# Homo sapiens Neuronal vesicle trafficking-associated protein 2 (NSG2)

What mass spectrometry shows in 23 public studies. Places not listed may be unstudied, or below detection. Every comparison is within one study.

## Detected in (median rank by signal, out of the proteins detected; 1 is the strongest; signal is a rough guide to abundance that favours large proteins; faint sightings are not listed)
* cerebrospinal fluid  no. 530 of 1200 (2 studies, 110 to 950)
* SK-N-BE(2)-C cells  no. 1300 of 4700 (1 study)
* TT cells  no. 2500 of 8100 (1 study)
* MAST109 cells  no. 3000 of 8700 (1 study)
* KCNR cells  no. 3000 of 8700 (1 study)
* iPSC-derived midbrain dopaminergic neurons  no. 2800 of 6800 (2 studies, 2400 to 3200)
* neurons  no. 2700 of 5800 (1 study)
* double-positive cells  no. 2700 of 5800 (1 study)
* cortical organoids  no. 2800 of 6100 (1 study)
* Mast97 cells  no. 3700 of 8700 (1 study)
* SH-SY5Y cells  no. 3900 of 7900 (4 studies, 1700 to 5000)
* iPSC-derived neurons  no. 3900 of 7500 (2 studies, 2200 to 5600)
* cerebral organoids  no. 4400 of 6600 (2 studies, 3700 to 5000)
* iPSC-derived neuronal cells  no. 5100 of 7600 (1 study)
* COR-L24 cells  no. 5400 of 8500 (1 study)
* iPSC-derived neural cells  no. 5400 of 8300 (1 study)
* prefrontal cortex  no. 5700 of 8500 (1 study)

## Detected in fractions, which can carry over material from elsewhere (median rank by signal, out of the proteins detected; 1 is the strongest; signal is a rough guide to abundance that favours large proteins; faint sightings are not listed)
* SK-N-BE(2)-C cells, plasma membrane  no. 150 of 4900 (1 study)
* Kelly cells, plasma membrane  no. 630 of 3400 (1 study)
* NB-EBC1 cells, plasma membrane  no. 880 of 5000 (1 study)
* neuroblastoma xenograft, plasma membrane  no. 920 of 4300 (1 study)
* NGP cells, plasma membrane  no. 1600 of 5500 (1 study)

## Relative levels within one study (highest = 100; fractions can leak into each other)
* TT cells 100, COR-L24 cells 17

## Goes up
* cortical organoids (IDMA medium) vs undifferentiated iPSCs, in 10-week cortical organoids differentiated from human induced pluripotent stem cells vs human induced pluripotent stem cells (UCLiOO017-A-1 line): quantified only in IDMA organoid (n=3)
* cortical organoids (BrainPhys medium) vs undifferentiated iPSCs, in 10-week cortical organoids differentiated from human induced pluripotent stem cells vs human induced pluripotent stem cells (UCLiOO017-A-1 line): quantified only in BrainPhys organoid (n=3)
* 14 days of differentiation (PBS) vs undifferentiated, in human neural stem cells differentiated in culture for 14 days vs human neural stem cells in culture: quantified only in PBS (n=3)
* day 7 of neuronal induction vs undifferentiated iPSCs, in human iPSC-derived cells carrying doxycycline-inducible NGN2, cultured feeder-free: quantified only in Day 7 neurons (n=3)
* day 14 of neuronal induction vs undifferentiated iPSCs, in human iPSC-derived cells carrying doxycycline-inducible NGN2, cultured feeder-free: quantified only in Day 14 neurons (n=3)
* day 14 of neuronal differentiation vs undifferentiated iPSCs, in human KOLF2.1J iPSCs differentiated into neurons in culture: 8.2x (n=5)
* day 21 of neuronal differentiation vs undifferentiated iPSCs, in human KOLF2.1J iPSCs differentiated into neurons in culture: 10x (n=5)
* day 28 of neuronal differentiation vs undifferentiated iPSCs, in human KOLF2.1J iPSCs differentiated into neurons in culture: 9.5x (n=5)

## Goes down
* H1N1 (MOI 5, 48 h) vs mock infection, in human iPSC-derived (KOLF2.1J) neurons differentiated for 21 days: 1.6x (n=3)
* HSV-1 (MOI 0.1, 5 days) vs mock infection, in human iPSC-derived (KOLF2.1J) neurons differentiated for 21 days: 2.5x (n=3)
* HSV-1 (MOI 1, 5 days) vs mock infection, in human iPSC-derived (KOLF2.1J) neurons differentiated for 21 days: 3.3x (n=3)
* ONECUT2 induction with doxycycline vs uninduced, in human NCI-H510 small cell lung cancer cells with doxycycline-inducible ONECUT2: 5.2x (n=4)
* day 120 vs day 40 in hSYN1::dTomato+ neurons, in hSYN1::dTomato-positive cells FACS-sorted from telencephalic organoids grown from human H9 dual reporter stem cells: 1.6x (n=3)

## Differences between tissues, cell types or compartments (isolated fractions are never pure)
* hSYN1::dTomato+ neurons vs SOX2::EGFP+ progenitors at day 40, in Homo sapiens: 5.2x higher (n=3)
* hSYN1::dTomato+ neurons vs SOX2::EGFP+ progenitors at day 60, in Homo sapiens: 2.8x higher (n=3)
* hSYN1::dTomato+ neurons vs SOX2::EGFP+ progenitors at day 90, in Homo sapiens: 2.5x higher (n=3)